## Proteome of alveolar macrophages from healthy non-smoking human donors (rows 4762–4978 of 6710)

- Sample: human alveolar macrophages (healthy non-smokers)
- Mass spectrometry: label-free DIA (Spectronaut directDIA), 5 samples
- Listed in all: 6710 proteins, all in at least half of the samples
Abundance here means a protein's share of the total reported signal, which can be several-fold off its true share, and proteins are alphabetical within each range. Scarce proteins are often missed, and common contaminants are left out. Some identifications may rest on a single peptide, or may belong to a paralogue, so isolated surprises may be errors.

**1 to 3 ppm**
ACACA (Acetyl-CoA carboxylase 1); ACP3 (Prostatic acid phosphatase); ADCK2 (Uncharacterized aarF domain-containing protein kinase 2); ADI1 (Acireductone dioxygenase); AFM (Afamin); AK5 (Adenylate kinase isoenzyme 5); AKAP8 (A-kinase anchor protein 8); AMY1B/AMY1C/AMY1A (Alpha-amylase 1B); ANAPC7 (Anaphase-promoting complex subunit 7); ANTKMT (Adenine nucleotide translocase lysine N-methyltransferase); ARHGAP27 (Rho GTPase-activating protein 27); ARID1B (AT-rich interactive domain-containing protein 1B); ARL5A (ADP-ribosylation factor-like protein 5A); ARMCX1 (Armadillo repeat-containing X-linked protein 1); ARPP19 (cAMP-regulated phosphoprotein 19).
ATE1 (Arginyl-tRNA--protein transferase 1); ATP9A (Probable phospholipid-transporting ATPase IIA); ATXN10 (Ataxin-10); ATXN2 (Ataxin-2); ATXN3 (Ataxin-3); BCAS3 (BCAS3 microtubule associated cell migration factor); BLTP3B (Bridge-like lipid transfer protein family member 3B); BNIP3 (BCL2/adenovirus E1B 19 kDa protein-interacting protein 3); BORCS7 (BLOC-1-related complex subunit 7); C18orf32 (UPF0729 protein C18orf32); C19orf25 (UPF0449 protein C19orf25); C3orf33 (Protein C3orf33); C4B (Complement C4-B); C6orf120 (UPF0669 protein C6orf120); CAMP (Cathelicidin antimicrobial peptide).
CCDC43 (Coiled-coil domain-containing protein 43); CCDC86 (Coiled-coil domain-containing protein 86); CCL18 (C-C motif chemokine 18); CCRL2 (C-C chemokine receptor-like 2); CDC23 (Cell division cycle protein 23 homolog); CDC27 (Cell division cycle protein 27 homolog); CDC42SE2 (CDC42 small effector protein 2); CDK7 (Cyclin-dependent kinase 7); CEP295 (Centrosomal protein of 295 kDa); CFH (Complement factor H); CHD1L (Chromodomain-helicase-DNA-binding protein 1-like); CHD6 (Chromodomain-helicase-DNA-binding protein 6); CHIA (Acidic mammalian chitinase); CHIT1 (Chitotriosidase-1); CLNS1A (Methylosome subunit pICln).
CNPY4 (Protein canopy homolog 4); COA1 (Cytochrome c oxidase assembly factor 1 homolog); COMP (Cartilage oligomeric matrix protein); CSPG4 (Chondroitin sulfate proteoglycan 4); CTDSP1 (Carboxy-terminal domain RNA polymerase II polypeptide A small phosphatase 1); CTPS2 (CTP synthase 2); CWC22 (Pre-mRNA-splicing factor CWC22 homolog); DDX20 (Probable ATP-dependent RNA helicase DDX20); DDX31 (ATP-dependent DNA helicase DDX31); DDX56 (Probable ATP-dependent RNA helicase DDX56); DGKA (Diacylglycerol kinase alpha); DNAJB2 (DnaJ homolog subfamily B member 2); DNAJC25 (DnaJ homolog subfamily C member 25); DNASE1L1 (Deoxyribonuclease-1-like 1); DNLZ (DNL-type zinc finger protein).
ECM1 (Extracellular matrix protein 1); EDC3 (Enhancer of mRNA-decapping protein 3); EIF4E2 (Eukaryotic translation initiation factor 4E type 2); EIF4G3 (Eukaryotic translation initiation factor 4 gamma 3); ENTPD1 (Ectonucleoside triphosphate diphosphohydrolase 1); EPCAM (Epithelial cell adhesion molecule); ERCC2 (General transcription and DNA repair factor IIH helicase subunit XPD); EXOSC5 (Exosome complex component RRP46); F10 (Coagulation factor X); FAM118B (Protein FAM118B); FAM177A1 (Protein FAM177A1); FAM3A (Protein FAM3A); FHIP2A (FHF complex subunit HOOK interacting protein 2A); FN3K (Fructosamine-3-kinase); FNTB (Protein farnesyltransferase subunit beta).
FPR3 (N-formyl peptide receptor 3); FRMD8 (FERM domain-containing protein 8); FSCN1 (Fascin); GCC1 (GRIP and coiled-coil domain-containing protein 1); GCNT1 (Beta-1,3-galactosyl-O-glycosyl-glycoprotein beta-1,6-N-acetylglucosaminyltransferase); GET1 (Guided entry of tail-anchored proteins factor 1); GOLM2 (Protein GOLM2); GRWD1 (Glutamate-rich WD repeat-containing protein 1); GSTM2 (Glutathione S-transferase Mu 2); GTF2H1 (General transcription factor IIH subunit 1); HDAC3 (Histone deacetylase 3); HGH1 (Protein HGH1 homolog); HPGD (15-hydroxyprostaglandin dehydrogenase [NAD(+)]); HSCB (Iron-sulfur cluster co-chaperone protein HscB); IFT27 (Intraflagellar transport protein 27 homolog).
IGKV2-28/IGKV2D-29/IGKV2D-30/… (Immunoglobulin kappa variable 2-28); IGSF6 (Immunoglobulin superfamily member 6); IMP3 (U3 small nucleolar ribonucleoprotein protein IMP3); INTS13 (Integrator complex subunit 13); INTS8 (Integrator complex subunit 8); IPO4 (Importin-4); IRAK4 (Interleukin-1 receptor-associated kinase 4); IRF3 (Interferon regulatory factor 3); KDM3B (Lysine-specific demethylase 3B); KLHL6 (Kelch-like protein 6); LIMD1 (LIM domain-containing protein 1); LPIN1 (Phosphatidate phosphatase LPIN1); LPIN2 (Phosphatidate phosphatase LPIN2); LPL (Lipoprotein lipase); LSM5 (U6 snRNA-associated Sm-like protein LSm5).
LXN (Latexin); MACC1 (Metastasis-associated in colon cancer protein 1); MAPRE3 (Microtubule-associated protein RP/EB family member 3); MBD1 (Methyl-CpG-binding domain protein 1); MFSD8 (Major facilitator superfamily domain-containing protein 8); MKRN2 (E3 ubiquitin-protein ligase makorin-2); MORF4L1 (Mortality factor 4-like protein 1); MRPL51 (Large ribosomal subunit protein mL51); MSH6 (DNA mismatch repair protein Msh6); MTMR2 (Phosphatidylinositol-3,5-bisphosphate 3-phosphatase MTMR2); N4BP1 (NEDD4-binding protein 1); NACC1 (Nucleus accumbens-associated protein 1); NCKAP5L (Nck-associated protein 5-like); NCOR2 (Nuclear receptor corepressor 2); NDUFA1 (NADH dehydrogenase [ubiquinone] 1 alpha subcomplex subunit 1).
NDUFAB1 (Acyl carrier protein, mitochondrial); NFATC1 (Nuclear factor of activated T-cells, cytoplasmic 1); NFYA (Nuclear transcription factor Y subunit alpha); NGDN (Neuroguidin); NQO2 (Ribosyldihydronicotinamide dehydrogenase [quinone]); NSMCE3 (Non-structural maintenance of chromosomes element 3 homolog); NT5DC1 (5'-nucleotidase domain-containing protein 1); NUDT16L1 (Tudor-interacting repair regulator protein); OGFOD3 (2-oxoglutarate and iron-dependent oxygenase domain-containing protein 3); OSBPL2 (Oxysterol-binding protein-related protein 2); PAK1IP1 (p21-activated protein kinase-interacting protein 1); PALLD (Palladin); PCTP (Phosphatidylcholine transfer protein); PDCL (Phosducin-like protein); PET100 (Protein PET100 homolog, mitochondrial).
PFN3 (Profilin-3); PHKA2 (Phosphorylase b kinase regulatory subunit alpha, liver isoform); PIGN (GPI ethanolamine phosphate transferase 1); PIK3CB (Phosphatidylinositol 4,5-bisphosphate 3-kinase catalytic subunit beta isoform); PIP4P2 (Type 2 phosphatidylinositol 4,5-bisphosphate 4-phosphatase); PLD2 (Phospholipase D2); PLPP3 (Phospholipid phosphatase 3); POFUT2 (GDP-fucose protein O-fucosyltransferase 2); POP7 (Ribonuclease P protein subunit p20); PPAN (Suppressor of SWI4 1 homolog); PPFIBP2 (Liprin-beta-2); PSMG1 (Proteasome assembly chaperone 1); PXN (Paxillin); RABEP2 (Rab GTPase-binding effector protein 2); RABL2A/RABL2B (Rab-like protein 2A).
RAI14 (Ankycorbin); RANBP10 (Ran-binding protein 10); RBBP9 (Serine hydrolase RBBP9); RBCK1 (RanBP-type and C3HC4-type zinc finger-containing protein 1); RFC3 (Replication factor C subunit 3); RFX5 (DNA-binding protein RFX5); RGCC (Regulator of cell cycle RGCC); RGPD8/RGPD5 (RANBP2-like and GRIP domain-containing protein 8); RHOF (Rho-related GTP-binding protein RhoF); RIPOR1 (Rho family-interacting cell polarization regulator 1); RNASEH2C (Ribonuclease H2 subunit C); RPAP1 (RNA polymerase II-associated protein 1); RPL26L1 (Ribosomal protein uL24-like); RRP15 (RRP15-like protein); RRP7A (Ribosomal RNA-processing protein 7 homolog A).
RRP8 (Ribosomal RNA-processing protein 8); RSPH9 (Radial spoke head protein 9 homolog); RWDD4 (RWD domain-containing protein 4); SDAD1 (Protein SDA1 homolog); SEC22A (Vesicle-trafficking protein SEC22a); SEPTIN3 (Neuronal-specific septin-3); SERPINA4 (Kallistatin); SF3B5 (Splicing factor 3B subunit 5); SIRPB1 (Signal-regulatory protein beta-1); SLA (Src-like-adapter); SLC25A26 (Mitochondrial S-adenosylmethionine carrier protein); SLC25A44 (Solute carrier family 25 member 44); SLC30A1 (Proton-coupled zinc antiporter SLC30A1); SLC35B1 (Solute carrier family 35 member B1); SLC41A3 (Solute carrier family 41 member 3).
SMG9 (Nonsense-mediated mRNA decay factor SMG9); SMIM15 (Small integral membrane protein 15); SOWAHD (Ankyrin repeat domain-containing protein SOWAHD); SP1 (Transcription factor Sp1); SPACA9 (Sperm acrosome-associated protein 9); SRA1 (Steroid receptor RNA activator 1); STAB1 (Stabilin-1); STAU2 (Double-stranded RNA-binding protein Staufen homolog 2); STK38L (Serine/threonine-protein kinase 38-like); SZT2 (KICSTOR complex protein SZT2); TBC1D20 (TBC1 domain family member 20); TBC1D22A (TBC1 domain family member 22A); THOC7 (THO complex subunit 7); TIMP2 (Metalloproteinase inhibitor 2); TMED3 (Transmembrane emp24 domain-containing protein 3).
TMEM126B (Complex I assembly factor TMEM126B, mitochondrial); TMEM208 (Transmembrane protein 208); TMEM63B (Mechanosensitive cation channel TMEM63B); TOE1 (Target of EGR1 protein 1); TREM2 (Triggering receptor expressed on myeloid cells 2); TRIM47 (E3 ubiquitin-protein ligase TRIM47); TUBGCP4 (Gamma-tubulin complex component 4); TXNDC15 (Thioredoxin domain-containing protein 15); TYSND1 (Peroxisomal leader peptide-processing protease); UBE2A (Ubiquitin-conjugating enzyme E2 A); UBR5 (E3 ubiquitin-protein ligase UBR5); UTP20 (Small subunit processome component 20 homolog); UTP3 (Something about silencing protein 10); VSIR (V-type immunoglobulin domain-containing suppressor of T-cell activation); WDR59 (GATOR2 complex protein WDR59).
WTAP (Pre-mRNA-splicing regulator WTAP); XPO4 (Exportin-4); YIPF2 (Protein YIPF2); YTHDC2 (3'-5' RNA helicase YTHDC2); ZC2HC1A (Zinc finger C2HC domain-containing protein 1A); ZGPAT (Zinc finger CCCH-type with G patch domain-containing protein); ZNF512 (Zinc finger protein 512).